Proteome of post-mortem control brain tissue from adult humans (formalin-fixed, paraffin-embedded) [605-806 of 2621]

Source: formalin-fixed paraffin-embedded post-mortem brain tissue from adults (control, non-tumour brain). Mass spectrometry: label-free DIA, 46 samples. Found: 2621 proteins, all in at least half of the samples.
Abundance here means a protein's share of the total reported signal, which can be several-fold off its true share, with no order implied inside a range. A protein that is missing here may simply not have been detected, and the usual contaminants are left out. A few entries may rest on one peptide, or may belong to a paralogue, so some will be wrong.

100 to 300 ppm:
ACTR2 – Actin-related protein 2 [P61160]
AGRN – Agrin [O00468]
AK4 – Adenylate kinase 4, mitochondrial [P27144]
AKR1A1 – Aldo-keto reductase family 1 member A1 [P14550]
ALAD – Delta-aminolevulinic acid dehydratase [P13716]
ALCAM – CD166 antigen [Q13740]
ALDH1A1 – Aldehyde dehydrogenase 1A1 [P00352]
ALDH1L1 – Cytosolic 10-formyltetrahydrofolate dehydrogenase [O75891]
AMER2 – APC membrane recruitment protein 2 [Q8N7J2]
ANXA1 – Annexin A1 [P04083]
AP2A2 – AP-2 complex subunit alpha-2 [O94973]
APPL1 – DCC-interacting protein 13-alpha [Q9UKG1]
ARL6IP5 – PRA1 family protein 3 [O75915]
ARPC5 – Actin-related protein 2/3 complex subunit 5 [O15511]
ATIC – Bifunctional purine biosynthesis protein ATIC [P31939]
ATP1B2 – Sodium/potassium-transporting ATPase subunit beta-2 [P14415]
ATP5MG – ATP synthase F(0) complex subunit g, mitochondrial [O75964]
ATP6V1G2 – V-type proton ATPase subunit G 2 [O95670]
BCAP31 – B-cell receptor-associated protein 31 [P51572]
BSN – Protein bassoon [Q9UPA5]
CACNA2D1 – Voltage-dependent calcium channel subunit alpha-2/delta-1 [P54289]
CADM3 – Cell adhesion molecule 3 [Q8N126]
CADPS – Calcium-dependent secretion activator 1 [Q9ULU8]
CAMK2B – Calcium/calmodulin-dependent protein kinase type II subunit beta [Q13554]
CAMK2D – Calcium/calmodulin-dependent protein kinase type II subunit delta [Q13557]
CAP2 – Adenylyl cyclase-associated protein 2 [P40123]
CAPNS1 – Calpain small subunit 1 [P04632]
CDH2 – Cadherin-2 [P19022]
CHCHD3 – MICOS complex subunit MIC19 [Q9NX63]
CHMP4B – Charged multivesicular body protein 4b [Q9H444]
CISD1 – CDGSH iron-sulfur domain-containing protein 1 [Q9NZ45]
CLIP2 – CAP-Gly domain-containing linker protein 2 [Q9UDT6]
COL4A1 – Collagen alpha-1(IV) chain [P02462]
COL6A1 – Collagen alpha-1(VI) chain [P12109]
COL6A3 – Collagen alpha-3(VI) chain [P12111]
COPS3 – COP9 signalosome complex subunit 3 [Q9UNS2]
COX7A2 – Cytochrome c oxidase subunit 7A2, mitochondrial [P14406]
CPLX2 – Complexin-2 [Q6PUV4]
CPNE3 – Copine-3 [O75131]
CRIP2 – Cysteine-rich protein 2 [P52943]
CRYL1 – Lambda-crystallin homolog [Q9Y2S2]
CRYZ – Quinone oxidoreductase [Q08257]
CSE1L – Exportin-2 [P55060]
CSTB – Cystatin-B [P04080]
DARS1 – Aspartate--tRNA ligase, cytoplasmic [P14868]
DBN1 – Drebrin [Q16643]
DHX9 – ATP-dependent RNA helicase A [Q08211]
DLAT – Dihydrolipoyllysine-residue acetyltransferase component of pyruvate dehydrogenase complex, mitochondrial [P10515]
DNM1L – Dynamin-1-like protein [O00429]
DNM2 – Dynamin-2 [P50570]
DNM3 – Dynamin-3 [Q9UQ16]
ECHS1 – Enoyl-CoA hydratase, mitochondrial [P30084]
EIF4B – Eukaryotic translation initiation factor 4B [P23588]
ELAVL1 – ELAV-like protein 1 [Q15717]
ETFA – Electron transfer flavoprotein subunit alpha, mitochondrial [P13804]
FABP5 – Fatty acid-binding protein 5 [Q01469]
FAU – Ubiquitin-like FUBI-ribosomal protein eS30 fusion protein [P62861]
FDPS – Farnesyl pyrophosphate synthase [P14324]
FHL1 – Four and a half LIM domains protein 1 [Q13642]
FIS1 – Mitochondrial fission 1 protein [Q9Y3D6]
FLNA – Filamin-A [P21333]
FN3K – Fructosamine-3-kinase [Q9H479]
GET3 – ATPase GET3 [O43681]
GLO1 – Lactoylglutathione lyase [Q04760]
GMPPB – Mannose-1-phosphate guanylyltransferase catalytic subunit beta [Q9Y5P6]
GNA13 – Guanine nucleotide-binding protein subunit alpha-13 [Q14344]
GNL1 – Guanine nucleotide-binding protein-like 1 [P36915]
GPX1 – Glutathione peroxidase 1 [P07203]
HINT3 – Adenosine 5'-monophosphoramidase HINT3 [Q9NQE9]
HNRNPD – Heterogeneous nuclear ribonucleoprotein D0 [Q14103]
HNRNPU – Heterogeneous nuclear ribonucleoprotein U [Q00839]
HSPH1 – Heat shock protein 105 kDa [Q92598]
IDH1 – Isocitrate dehydrogenase [NADP] cytoplasmic [O75874]
IGSF21 – Immunoglobulin superfamily member 21 [Q96ID5]
IRGQ – Immunity-related GTPase family Q protein [Q8WZA9]
ITGAV – Integrin alpha-V [P06756]
IVD – Isovaleryl-CoA dehydrogenase, mitochondrial [P26440]
JPT1 – Jupiter microtubule associated homolog 1 [Q9UK76]
KHSRP – Far upstream element-binding protein 2 [Q92945]
KIF21A – Kinesin-like protein KIF21A [Q7Z4S6]
LAMB2 – Laminin subunit beta-2 [P55268]
LASP1 – LIM and SH3 domain protein 1 [Q14847]
LGI3 – Leucine-rich repeat LGI family member 3 [Q8N145]
LRRC47 – Leucine-rich repeat-containing protein 47 [Q8N1G4]
MACF1
MACROD1 – ADP-ribose glycohydrolase MACROD1 [Q9BQ69]
MAP6D1 – MAP6 domain-containing protein 1 [Q9H9H5]
MAP7D1 – MAP7 domain-containing protein 1 [Q3KQU3]
ME3 – NADP-dependent malic enzyme, mitochondrial [Q16798]
MLF2 – Myeloid leukemia factor 2 [Q15773]
MTCH1 – Mitochondrial carrier homolog 1 [Q9NZJ7]
MTCH2 – Mitochondrial carrier homolog 2 [Q9Y6C9]
MVD – Diphosphomevalonate decarboxylase [P53602]
NAMPT – Nicotinamide phosphoribosyltransferase [P43490]
NAP1L4 – Nucleosome assembly protein 1-like 4 [Q99733]
NAXE – NAD(P)H-hydrate epimerase [Q8NCW5]
NCAM2 – Neural cell adhesion molecule 2 [O15394]
NCL – Nucleolin [P19338]
NDRG4 – Protein NDRG4 [Q9ULP0]
NDUFS2 – NADH dehydrogenase [ubiquinone] iron-sulfur protein 2, mitochondrial [O75306]
NEGR1 – Neuronal growth regulator 1 [Q7Z3B1]
NQO2 – Ribosyldihydronicotinamide dehydrogenase [quinone] [P16083]
NRBP2 – Nuclear receptor-binding protein 2 [Q9NSY0]
NSFL1C – NSFL1 cofactor p47 [Q9UNZ2]
NUDT3 – Diphosphoinositol polyphosphate phosphohydrolase 1 [O95989]
PAFAH1B1 – Platelet-activating factor acetylhydrolase IB subunit beta [P43034]
PBXIP1 – Pre-B-cell leukemia transcription factor-interacting protein 1 [Q96AQ6]
PDCD6 – Programmed cell death protein 6 [O75340]
PGAM5 – Serine/threonine-protein phosphatase PGAM5, mitochondrial [Q96HS1]
PGRMC1 – Membrane-associated progesterone receptor component 1 [O00264]
PHYHIPL – Phytanoyl-CoA hydroxylase-interacting protein-like [Q96FC7]
PIN1 – Peptidyl-prolyl cis-trans isomerase NIMA-interacting 1 [Q13526]
PLLP – Plasmolipin [Q9Y342]
PPIF – Peptidyl-prolyl cis-trans isomerase F, mitochondrial [P30405]
PPIL1 – Peptidyl-prolyl cis-trans isomerase-like 1 [Q9Y3C6]
PPM1A – Protein phosphatase 1A [P35813]
PPT1 – Palmitoyl-protein thioesterase 1 [P50897]
PRKAR2A – cAMP-dependent protein kinase type II-alpha regulatory subunit [P13861]
PRKAR2B – cAMP-dependent protein kinase type II-beta regulatory subunit [P31323]
PTPA – Serine/threonine-protein phosphatase 2A activator [Q15257]
RAB1A – Ras-related protein Rab-1A [P62820]
RAB1B – Ras-related protein Rab-1B [Q9H0U4]
RAB5A – Ras-related protein Rab-5A [P20339]
RACK1 – Small ribosomal subunit protein RACK1 [P63244]
RAD23A – UV excision repair protein RAD23 homolog A [P54725]
RALGAPA2 – Ral GTPase-activating protein subunit alpha-2 [Q2PPJ7]
RHOB – Rho-related GTP-binding protein RhoB [P62745]
RPL23A – Large ribosomal subunit protein uL23 [P62750]
RPL29 – Large ribosomal subunit protein eL29 [P47914]
RPL36 – Large ribosomal subunit protein eL36 [Q9Y3U8]
RPS13 – Small ribosomal subunit protein uS15 [P62277]
RPS2 – Small ribosomal subunit protein uS5 [P15880]
RPS20 – Small ribosomal subunit protein uS10 [P60866]
RPS21 – Small ribosomal subunit protein eS21 [P63220]
RPS9 – Small ribosomal subunit protein uS4 [P46781]
RTN3 – Reticulon-3 [O95197]
SCG2 – Secretogranin-2 [P13521]
SDHB – Succinate dehydrogenase [ubiquinone] iron-sulfur subunit, mitochondrial [P21912]
SERPINB6 – Serpin B6 [P35237]
SH3GL2 – Endophilin-A1 [Q99962]
SLC12A2 – Solute carrier family 12 member 2 [P55011]
SLC17A7 – Vesicular glutamate transporter 1 [Q9P2U7]
SLC25A4 – ADP/ATP translocase 1 [P12235]
SLC3A2 – Amino acid transporter heavy chain SLC3A2 [P08195]
SLC4A1 – Band 3 anion transport protein [P02730]
SLC8A2 – Sodium/calcium exchanger 2 [Q9UPR5]
SNRPD3 – Small nuclear ribonucleoprotein Sm D3 [P62318]
SRSF7 – Serine/arginine-rich splicing factor 7 [Q16629]
SYN3 – Synapsin-3 [O14994]
SYNPO – Synaptopodin [Q8N3V7]
TMEM109 – Voltage-gated monoatomic cation channel TMEM109 [Q9BVC6]
TMEM163 – Transmembrane protein 163 [Q8TC26]
TMX1 – Thioredoxin-related transmembrane protein 1 [Q9H3N1]
TUBB6 – Tubulin beta-6 chain [Q9BUF5]
TXN – Thioredoxin [P10599]
UBXN1 – UBX domain-containing protein 1 [Q04323]
UGP2 – UTP--glucose-1-phosphate uridylyltransferase [Q16851]
VAMP2 – Vesicle-associated membrane protein 2 [P63027]
VAPB – Vesicle-associated membrane protein-associated protein B/C [O95292]
VCL – Vinculin [P18206]

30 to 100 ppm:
ACAT2 – Acetyl-CoA acetyltransferase, cytosolic [Q9BWD1]
ACLY – ATP-citrate synthase [P53396]
ACTR3 – Actin-related protein 3 [P61158]
APLP1 – Amyloid beta precursor like protein 1 [P51693]
APOA1 – Apolipoprotein A-I [P02647]
BDH1 – D-beta-hydroxybutyrate dehydrogenase, mitochondrial [Q02338]
CAPS – Calcyphosin [Q13938]
DCLK2 – Serine/threonine-protein kinase DCLK2 [Q8N568]
DCXR – L-xylulose reductase [Q7Z4W1]
ECH1 – Delta(3,5)-Delta(2,4)-dienoyl-CoA isomerase, mitochondrial [Q13011]
FSD1 – Fibronectin type III and SPRY domain-containing protein 1 [Q9BTV5]
G6PD – Glucose-6-phosphate 1-dehydrogenase [P11413]
GABARAPL2 – Gamma-aminobutyric acid receptor-associated protein-like 2 [P60520]
GFM1 – Elongation factor G, mitochondrial [Q96RP9]
GSK3B – Glycogen synthase kinase-3 beta [P49841]
HINT2 – Adenosine 5'-monophosphoramidase HINT2 [Q9BX68]
HSPG2 – Basement membrane-specific heparan sulfate proteoglycan core protein [P98160]
IGHG3 – Immunoglobulin heavy constant gamma 3 [P01860]
IGKV3-20 – Immunoglobulin kappa variable 3-20 [P01619]
MTHFD1 – C-1-tetrahydrofolate synthase, cytoplasmic [P11586]
MYH9 – Myosin-9 [P35579]
NDUFS6 – NADH dehydrogenase [ubiquinone] iron-sulfur protein 6, mitochondrial [O75380]
NECAP1 – Adaptin ear-binding coat-associated protein 1 [Q8NC96]
PAFAH1B3 – Platelet-activating factor acetylhydrolase IB subunit alpha1 [Q15102]
PCBD1 – Pterin-4-alpha-carbinolamine dehydratase [P61457]
PLCB1 – 1-phosphatidylinositol 4,5-bisphosphate phosphodiesterase beta-1 [Q9NQ66]
PSMB1 – Proteasome subunit beta type-1 [P20618]
RAD23B – UV excision repair protein RAD23 homolog B [P54727]
RARS1 – Arginine--tRNA ligase, cytoplasmic [P54136]
RPL18A – Large ribosomal subunit protein eL20 [Q02543]
RPL24 – Large ribosomal subunit protein eL24 [P83731]
RPL7A – Large ribosomal subunit protein eL8 [P62424]
RPS4X – Small ribosomal subunit protein eS4, X isoform [P62701]
SGIP1 – SH3-containing GRB2-like protein 3-interacting protein 1 [Q9BQI5]
SHMT2 – Serine hydroxymethyltransferase, mitochondrial [P34897]
SNX3 – Sorting nexin-3 [O60493]
STOML2 – Stomatin-like protein 2, mitochondrial [Q9UJZ1]
STXBP6 – Syntaxin-binding protein 6 [Q8NFX7]
TBC1D10B – TBC1 domain family member 10B [Q4KMP7]
TFAM – Transcription factor A, mitochondrial [Q00059]
TRAP1 – Heat shock protein 75 kDa, mitochondrial [Q12931]
TST – Thiosulfate sulfurtransferase [Q16762]